# LDBPK_140710, Elongation of fatty acids protein in Leishmania donovani [E9BBV6]

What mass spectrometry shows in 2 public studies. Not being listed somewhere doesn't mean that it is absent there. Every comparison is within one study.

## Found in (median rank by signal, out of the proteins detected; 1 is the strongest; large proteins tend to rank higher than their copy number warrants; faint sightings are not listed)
cultured cells [rank 2000 of 5800 (2 studies, 1500 to 2500)]

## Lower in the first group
Leishmania donovani ornithine decarboxylase deletion (del-odc) promastigotes | 24 h putrescine starvation vs putrescine-supplemented 0 h | 1.5-fold (n=3)
Leishmania donovani ornithine decarboxylase deletion (del-odc) promastigotes | 48 h putrescine starvation vs putrescine-supplemented 0 h | 2.8-fold (n=3)
Leishmania donovani spermidine synthase deletion (del-spdsyn) promastigotes | 48 h spermidine starvation vs spermidine-supplemented 0 h | 1.5-fold (n=3)